== Mkl2 (MKL/myocardin-like protein 2), Mus musculus [A3KMF2] ==

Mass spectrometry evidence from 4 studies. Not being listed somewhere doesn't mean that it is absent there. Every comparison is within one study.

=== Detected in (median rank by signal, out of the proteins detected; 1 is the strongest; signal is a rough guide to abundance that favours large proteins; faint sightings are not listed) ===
ML-1 cells; rank 3300 of 7000 (1 study)

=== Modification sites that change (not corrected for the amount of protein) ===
S175 phosphorylation (Q5DTZ3): hippocampus of adult male C57BL/6N mice; pilocarpine-induced status epilepticus vs mock treatment, both 4 h after, diazepam given to both: 1.5× lower (n=4)
S208 phosphorylation (A3KMF2): quiescent primary lung fibroblasts from mice, grown to confluence in culture; 32 °C vs 37 °C, both in 350 mOsm/l medium: 1.9× higher (n=2)
S537 phosphorylation (Q5DTZ3): cultured hippocampal neurons from mouse embryos (DIV21); high KCl (56 mM, 5 min) vs low KCl (5.6 mM, 5 min): 2.3× lower (n=4)
S66 phosphorylation (Q5DTZ3): hippocampus of adult male C57BL/6N mice; pilocarpine-induced status epilepticus vs mock treatment, both 4 h after, diazepam given to both: 1.6× higher (n=4)
S913 phosphorylation (Q5DTZ3): hippocampus of adult male C57BL/6N mice; pilocarpine-induced status epilepticus vs mock treatment, both 4 h after, diazepam given to both: 2.2× higher (n=4)